Title: Homo sapiens ATP5F1A, ATP synthase F(1) complex subunit alpha, mitochondrial [P25705] (entries 1 to 290 of 1450)

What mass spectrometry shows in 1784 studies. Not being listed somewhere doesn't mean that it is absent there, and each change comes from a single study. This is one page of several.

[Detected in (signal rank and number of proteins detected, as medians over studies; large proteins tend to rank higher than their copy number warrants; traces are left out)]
NCI-H292 cells — rank 1 of 2000 (1 study)
differentiated neurons — rank 2 of 3200 (1 study)
CA1 region of hippocampus — rank 3 of 5300 (1 study)
perirhinal cortex — rank 3 of 4900 (1 study)
entorhinal cortex — rank 4 of 4800 (1 study)
kidney tubules — rank 5 of 5000 (1 study)
pancreatic cancer cells — rank 6 of 6300 (3 studies, 4 to 51)
NUGC-4 cells — rank 4 of 2300 (1 study)
left atrium — rank 7 of 5300 (1 study)
TT cells — rank 9 of 8100 (1 study)
induced hepatocytes — rank 8 of 5900 (1 study)
occipital artery — rank 7 of 4200 (1 study)
left ventricle myocardium — rank 6 of 2700 (3 studies, 4 to 7)
right atrium — rank 8 of 5200 (2 studies, 8 to 9)
dentate gyrus — rank 9 of 4900 (1 study)
iPSC-derived cardioids — rank 9 of 4600 (1 study)
right ventricle myocardium — rank 7 of 2600 (1 study)
left ventricle — rank 10 of 5000 (5 studies, 4 to 25)
patient-derived tumoroids — rank 12 of 6600 (1 study)
proximal tubular epithelial cells — rank 12 of 6400 (1 study)
RH36 cells — rank 10 of 4300 (1 study)
heart left ventricle — rank 9 of 3100 (5 studies, 8 to 19)
Flp-In T-REx 293 cells — rank 15 of 8300 (1 study)
BT12 cells — rank 8 of 2400 (1 study)
temporal cortex — rank 12 of 4800 (2 studies, 8 to 16)
cortical plate — rank 9 of 2600 (1 study)
kidney cortex — rank 10 of 3100 (3 studies, 6 to 110)
pancreatic neuroendocrine neoplasm — rank 15 of 7000 (1 study)
neural stem cells — rank 16 of 8400 (2 studies, 10 to 23)
NCI-H929 cells — rank 17 of 8500 (1 study)
temporal artery — rank 12 of 4200 (1 study)
pericytes — rank 15 of 6500 (1 study)
Purkinje cells — rank 11 of 3400 (1 study)
small intestine epithelium — rank 6 of 890 (1 study)
kidney tubulointerstitium — rank 17 of 6800 (1 study)
myocardium — rank 11 of 2800 (1 study)
hepatocyte-like cells — rank 12 of 3300 (1 study)
MKN45 cells — rank 11 of 2400 (1 study)
cardiac microtissue — rank 13 of 3300 (1 study)
OMM2.3 cells — rank 13 of 3300 (1 study)
kidney — rank 12 of 2700 (10 studies, middle half 9 to 27)
premotor cortex — rank 14 of 3700 (1 study)
stem cell-derived cardiomyocyte aggregates — rank 15 of 4000 (1 study)
GSC456 glioblastoma stem cells — rank 20 of 7000 (1 study)
peripheral blood leukemia cells — rank 18 of 5600 (3 studies, 15 to 38)
N/TERT-1 keratinocytes — rank 20 of 6900 (1 study)
peripheral blood AML blasts — rank 18 of 5500 (1 study)
prefrontal cortex — rank 10 of 1600 (3 studies, 5 to 200)
induced neurons — rank 19 of 5900 (5 studies, 12 to 580)
pheochromocytoma cells — rank 15 of 3600 (1 study)
adrenal gland — rank 20 of 6300 (3 studies, 11 to 36)
interventricular septum — rank 19 of 5400 (1 study)
jejunal enterocytes — rank 21 of 6200 (1 study)
medulloblastoma — rank 24 of 7700 (2 studies, 22 to 25)
iPSC-derived cardiomyocytes — rank 18 of 4600 (8 studies, middle half 12 to 44)
SaOS-2 cells — rank 20 of 5400 (2 studies, 13 to 27)
differentiated neural progenitor cells — rank 21 of 5900 (1 study)
medulloblastoma tumor — rank 25 of 8300 (1 study)
MEG-01 cells — rank 24 of 7300 (2 studies, 18 to 29)
cardiac organoids — rank 20 of 5200 (2 studies, 10 to 30)
astrocytes (Homo sapiens with Severe acute respiratory syndrome coronavirus 2) — rank 21 of 5600 (1 study)
sensorimotor cortex — rank 16 of 3200 (1 study)
heart — rank 14 of 2400 (6 studies, 5 to 21)
liver spheroids — rank 18 of 3700 (2 studies, 14 to 21)
astrocytes (Homo sapiens with Human immunodeficiency virus 1 with Severe acute respiratory syndrome coronavirus 2) — rank 22 of 5600 (1 study)
LNCaP cells — rank 21 of 5000 (8 studies, middle half 16 to 32)
SCaBER cells — rank 22 of 5400 (1 study)
colon goblet cells — rank 25 of 6800 (1 study)
iPSC-derived macrophages — rank 20 of 4500 (4 studies, 7 to 30)
KYSE-270 cells — rank 28 of 8300 (1 study)
iPSC-derived cardiac cells — rank 26 of 6800 (1 study)
HepaRG cells — rank 15 of 2200 (3 studies, 9 to 18)
KMS-34 cells — rank 22 of 4700 (1 study)
chronic lymphocytic leukemia cells — rank 20 of 3800 (3 studies, 4 to 23)
motor cortex — rank 18 of 3000 (1 study)
ventricular zone — rank 17 of 2600 (1 study)
primary hepatocytes — rank 24 of 4900 (3 studies, 17 to 61)
pancreatic β-like cell spheroids — rank 17 of 2400 (1 study)
brain — rank 22 of 3800 (7 studies, 15 to 160)
valve interstitial cells — rank 31 of 7600 (1 study)
CHME3 cells — rank 22 of 3800 (1 study)
cerebral cortex — rank 25 of 4600 (6 studies, 9 to 39)
middle temporal gyrus — rank 21 of 3200 (1 study)
neuroepithelial stem cells — rank 21 of 3200 (1 study)
soleus muscle — rank 26 of 4700 (2 studies, 18 to 33)
hepatic progenitor cells — rank 22 of 3400 (1 study)
LS180 cells — rank 40 of 11000 (1 study)
RPMI-8226 cells — rank 27 of 4900 (3 studies, 23 to 34)
tumor pericytes — rank 29 of 5600 (1 study)
HepAD38 cells — rank 26 of 4400 (1 study)
22Rv1 cells — rank 28 of 5100 (9 studies, middle half 26 to 130)
D283 Med cells — rank 39 of 9600 (1 study)
iPSC-derived astrocytes — rank 33 of 6800 (4 studies, 8 to 52)
cultured adipocytes — rank 31 of 6000 (1 study)
CD8+ CAR-T cells — rank 32 of 6400 (1 study)
CHLA-266 cells — rank 21 of 2700 (1 study)
cortical organoids — rank 28 of 4800 (5 studies, 5 to 120)
transplanted colon organoids — rank 28 of 4700 (1 study)
rectal cancer — rank 26 of 4000 (1 study)
OVSAHO cells — rank 29 of 5000 (1 study)
OV231 cells — rank 35 of 7200 (1 study)
tubulointerstitium — rank 15 of 1300 (1 study)
HSMM-C3 cells — rank 27 of 4100 (1 study)
DKFZ-BT66 cells — rank 32 of 5700 (1 study)
jejunal mucosa — rank 34 of 6400 (1 study)
placenta barrier model — rank 36 of 7000 (1 study)
HFE145 cells — rank 21 of 2400 (1 study)
breast cell lines — rank 21 of 2300 (1 study)
pericytes (Homo sapiens with Human immunodeficiency virus 1 with Severe acute respiratory syndrome coronavirus 2) — rank 35 of 6500 (1 study)
PSN1 cells — rank 41 of 8900 (1 study)
Huh7 cells (Homo sapiens with MERS coronavirus) — rank 36 of 6900 (1 study)
hippocampus — rank 28 of 4100 (4 studies, 3 to 28)
A2780 cells — rank 34 of 6100 (4 studies, 16 to 47)
brainstem organoids — rank 24 of 3000 (1 study)
cerebellum — rank 27 of 3700 (5 studies, 6 to 43)
H4 neuroglioma cells — rank 26 of 3500 (1 study)
bladder cancer cell lines — rank 31 of 4900 (1 study)
adrenal medulla — rank 22 of 2400 (1 study)
CD34+ hematopoietic stem/progenitor cells — rank 38 of 7000 (1 study)
THP-1 cells (Homo sapiens with Semliki Forest virus) — rank 32 of 4900 (1 study)
tumor — rank 36 of 6200 (1 study)
ileal surface epithelium — rank 15 of 1100 (1 study)
retinal pigment epithelium — rank 39 of 7100 (1 study)
MKL-1 cells (Homo sapiens with Merkel cell polyomavirus) — rank 29 of 3900 (1 study)
HFF-1 cells (Homo sapiens with Human betaherpesvirus 5) — rank 33 of 5100 (1 study)
enteroids — rank 37 of 6300 (1 study)
PEO1 cells — rank 37 of 6300 (1 study)
MOLT-4 cells — rank 35 of 5600 (2 studies, 27 to 43)
AML cells — rank 36 of 5800 (4 studies, 12 to 91)
CD4+ CAR-T cells — rank 34 of 5100 (1 study)
substantia nigra — rank 27 of 3200 (4 studies, 9 to 54)
right atrial appendage — rank 30 of 3900 (1 study)
VCaP cells — rank 38 of 6300 (2 studies, 24 to 52)
MNT-1 cells — rank 36 of 5800 (2 studies, 18 to 55)
A673 cells — rank 37 of 5900 (2 studies, 34 to 40)
Calu-3 cells — rank 42 of 7400 (2 studies, 39 to 44)
293T cells (Homo sapiens with Severe acute respiratory syndrome coronavirus 2) — rank 42 of 7600 (1 study)
craniopharyngioma — rank 29 of 3600 (1 study)
type 1 skeletal muscle fibers — rank 21 of 1900 (1 study)
HEL92.1.7 cells — rank 37 of 5800 (1 study)
peripheral blood leukocytes — rank 31 of 4100 (1 study)
LUHMES cells — rank 34 of 4700 (2 studies, 24 to 43)
lung adenocarcinoma — rank 34 of 4800 (2 studies, 25 to 43)
UPMM3 cells — rank 28 of 3200 (1 study)
parietal cortex — rank 30 of 3700 (1 study)
UPMD2 cells — rank 28 of 3200 (1 study)
U1 cells (Homo sapiens with Human immunodeficiency virus 1) — rank 40 of 6400 (1 study)
jejunal enteroids — rank 41 of 6700 (1 study)
JJN-3 cells — rank 46 of 8400 (1 study)
ME-1 cells — rank 38 of 5800 (1 study)
intestinal organoid monolayers (Homo sapiens with microbial community) — rank 40 of 6300 (1 study)
SK-MEL-28 cells — rank 42 of 7000 (2 studies, 29 to 55)
VM-Cub-1 cells — rank 25 of 2400 (1 study)
prostate cancer organoids — rank 43 of 7100 (1 study)
TEX cells — rank 42 of 6800 (1 study)
acute myeloid leukemia cells — rank 34 of 4300 (1 study)
thyroid gland — rank 33 of 4000 (3 studies, 19 to 48)
HBLAK cells — rank 26 of 2400 (1 study)
HK-2 cells — rank 36 of 4600 (2 studies, 22 to 50)
frontal cortex — rank 32 of 3500 (6 studies, 18 to 92)
pericytes (Homo sapiens with Severe acute respiratory syndrome coronavirus 2) — rank 43 of 6500 (1 study)
CD4+ T cells — rank 28 of 2700 (5 studies, 11 to 96)
kidney tubular epithelial cells — rank 52 of 9200 (1 study)
paraganglioma — rank 32 of 3500 (1 study)
breast tumor — rank 31 of 3200 (9 studies, middle half 25 to 52)
Burkitt lymphoma tumor — rank 38 of 4900 (1 study)
Huh7 cells (Homo sapiens with Severe acute respiratory syndrome coronavirus 2) — rank 42 of 5900 (2 studies, 29 to 55)
iPSC-derived neurons — rank 45 of 6800 (6 studies, 9 to 250)
duodenum — rank 20 of 1300 (2 studies, 14 to 26)
HepG2 cells — rank 42 of 5800 (21 studies, middle half 37 to 67)
SW1463 cells — rank 51 of 8600 (1 study)
ML-2 cells — rank 42 of 5800 (1 study)
Hs 578T cells — rank 42 of 5800 (1 study)
glioblastoma tumor — rank 31 of 3100 (1 study)
amygdala — rank 23 of 1700 (1 study)
MDA-MB-435 cells — rank 25 of 2000 (1 study)
OKF6/TERT1 cells — rank 36 of 4100 (1 study)
colorectal adenoma — rank 40 of 5200 (2 studies, 37 to 44)
EOL-1 cells — rank 43 of 5900 (1 study)
CD8+ T cell clones — rank 30 of 2800 (1 study)
LGG275 astrocytoma cells — rank 41 of 5300 (1 study)
exocrine pancreas parenchyma — rank 28 of 2500 (1 study)
memory T cells — rank 42 of 5500 (1 study)
OPM-2 cells — rank 51 of 8100 (1 study)
Expi293F cells — rank 33 of 3400 (1 study)
iPSC-derived podocytes — rank 33 of 3400 (1 study)
KCNR cells — rank 53 of 8700 (1 study)
pancreatic duct-like organoids — rank 37 of 4200 (1 study)
liver — rank 39 of 4700 (21 studies, middle half 22 to 84)
MM.1S cells — rank 43 of 5600 (8 studies, middle half 34 to 79)
SK-N-SH cells — rank 33 of 3300 (1 study)
KM12SM cells — rank 47 of 6700 (1 study)
SIG-M5 cells — rank 44 of 5800 (1 study)
iPSC-derived microglia — rank 40 of 4800 (4 studies, 25 to 57)
nasal epithelium ALI culture (Homo sapiens with Severe acute respiratory syndrome coronavirus 2) — rank 38 of 4300 (1 study)
nasal epithelium ALI culture — rank 38 of 4300 (1 study)
bone marrow leukemic blasts — rank 27 of 2200 (1 study)
cerebral organoids — rank 44 of 5700 (8 studies, middle half 36 to 48)
cortical neurons — rank 27 of 2200 (1 study)
KM12C cells — rank 48 of 6800 (1 study)
UPMM2 cells — rank 32 of 3000 (1 study)
OCI-AML5 cells — rank 45 of 5900 (1 study)
microglia — rank 50 of 7200 (1 study)
limbal epithelial stem cells — rank 38 of 4100 (1 study)
RKO cells — rank 43 of 5200 (9 studies, middle half 40 to 76)
GP2d cells — rank 47 of 6200 (1 study)
macrophages — rank 36 of 3600 (2 studies, 7 to 65)
H4 cells — rank 43 of 5100 (1 study)
astrocytes — rank 38 of 4000 (3 studies, 27 to 44)
Ewing sarcoma xenograft tumors (Homo sapiens with Mus musculus) — rank 45 of 5600 (1 study)
SKOV3-IP1 cells — rank 48 of 6300 (1 study)
hepatocytes — rank 36 of 3500 (7 studies, 30 to 94)
NCI-H660 cells — rank 59 of 9500 (1 study)
LNCaP AI cells — rank 50 of 6700 (1 study)
endothelial colony forming cells — rank 56 of 8300 (1 study)
brainstem — rank 39 of 4000 (1 study)
brain microvascular endothelial cells — rank 45 of 5300 (3 studies, 43 to 90)
MEL202 R625G-DEG cells — rank 55 of 7900 (1 study)
SD-1 cells — rank 47 of 5700 (1 study)
CD34+ bone marrow cells — rank 40 of 4100 (1 study)
COR-L24 cells — rank 58 of 8500 (1 study)
skin mast cells — rank 34 of 2900 (1 study)
UM-UC-3 cells — rank 40 of 4100 (2 studies, 36 to 45)
THP-1 cells — rank 42 of 4400 (20 studies, middle half 33 to 60)
occipital cortex — rank 39 of 3800 (1 study)
LP-1 cells — rank 57 of 8100 (1 study)
Huh7 cells (Homo sapiens with SARS coronavirus) — rank 51 of 6500 (1 study)
WaGa cells (Homo sapiens with Merkel cell polyomavirus) — rank 41 of 4200 (1 study)
intestinal epithelial cell monolayers — rank 47 of 5500 (1 study)
cultured cancer cells — rank 58 of 8300 (1 study)
choroid plexus organoids — rank 51 of 6300 (1 study)
left atrial appendage — rank 30 of 2200 (1 study)
bone marrow — rank 40 of 3800 (2 studies, 29 to 51)
gastric cancer cell lines — rank 56 of 7500 (1 study)
mobilized peripheral blood CD34+ cells — rank 59 of 8300 (1 study)
skin tumor — rank 38 of 3500 (2 studies, 17 to 60)
T47D cells — rank 42 of 4300 (8 studies, middle half 39 to 76)
naive T cells — rank 48 of 5400 (1 study)
ovarian tumor — rank 56 of 7300 (3 studies, 39 to 120)
leukemic stem/progenitor cells — rank 58 of 7800 (1 study)
patient-derived glioblastoma cells — rank 42 of 4100 (1 study)
H292 cells — rank 27 of 1700 (1 study)
PeTa cells — rank 40 of 3700 (1 study)
PLB-985 cells — rank 51 of 5900 (1 study)
Mast97 cells — rank 62 of 8700 (1 study)
induced pluripotent stem cells — rank 56 of 7000 (20 studies, middle half 36 to 81)
mature monocyte-derived dendritic cells — rank 41 of 3800 (1 study)
temporal lobe — rank 41 of 3800 (1 study)
skeletal muscle fibers — rank 31 of 2200 (7 studies, 13 to 48)
brown adipocytes — rank 37 of 3100 (1 study)
SK-N-SH cells (Homo sapiens with West Nile virus) — rank 38 of 3200 (1 study)
olfactory bulb — rank 37 of 3000 (2 studies, 31 to 43)
hepatocyte spheroids — rank 38 of 3200 (3 studies, 34 to 67)
ascending colon — rank 32 of 2300 (1 study)
monocytes (Homo sapiens with Zika virus) — rank 36 of 2800 (1 study)
bone marrow plasma cells — rank 48 of 4900 (2 studies, 32 to 63)
KBM-7 cells — rank 59 of 7500 (1 study)
adipose tissue mast cells — rank 37 of 3000 (1 study)
gingival epithelial cells — rank 23 of 1100 (1 study)
MCF10A cells — rank 40 of 3400 (11 studies, middle half 16 to 48)
MAST109 cells — rank 64 of 8700 (1 study)
LS1034 cells — rank 61 of 7900 (1 study)
peripheral blood mononuclear cells — rank 53 of 5900 (5 studies, 2 to 160)
HEL cells — rank 51 of 5500 (1 study)
CD4+CCR6+ T cells — rank 49 of 5000 (1 study)
RS4;11 cells — rank 53 of 5800 (1 study)
iPSC-derived dopaminergic neurons — rank 65 of 8800 (1 study)
H1299 cells — rank 60 of 7300 (3 studies, 31 to 75)
ovarian clear cell carcinoma cells — rank 55 of 6100 (1 study)
SK-N-SH cells (Homo sapiens with Japanese encephalitis virus) — rank 40 of 3200 (1 study)
KARPAS-45 cells — rank 41 of 3400 (1 study)
WM239A cells — rank 60 of 7200 (1 study)
pancreas — rank 42 of 3600 (6 studies, 20 to 180)
iPSC-derived astrocytes (Homo sapiens with JC polyomavirus) — rank 62 of 7600 (1 study)
JeKo-1 cells — rank 53 of 5500 (1 study)
iPSC-derived neural cells — rank 65 of 8300 (1 study)
pancreatic islets — rank 49 of 4700 (3 studies, 44 to 230)
liver microtissues — rank 26 of 1300 (1 study)
cancer-associated fibroblasts — rank 59 of 6700 (2 studies, 58 to 60)
RD cells — rank 64 of 7700 (2 studies, 20 to 110)
ileum — rank 43 of 3500 (1 study)
bronchial epithelial cells — rank 44 of 3700 (3 studies, 22 to 170)
iPSC-derived retinal pigment epithelium — rank 63 of 7600 (1 study)
tumor-associated macrophages — rank 50 of 4700 (2 studies, 42 to 57)
lung tumor — rank 50 of 4700 (5 studies, 41 to 110)
A431 cells — rank 57 of 6200 (4 studies, 23 to 160)
granulosa cells — rank 46 of 4000 (4 studies, 34 to 89)
lymphoblastoid cells — rank 44 of 3600 (2 studies, 36 to 52)
iPSC-derived midbrain dopaminergic neurons — rank 60 of 6800 (2 studies, 42 to 79)
prostate cancer cells — rank 50 of 4500 (4 studies, 7 to 180)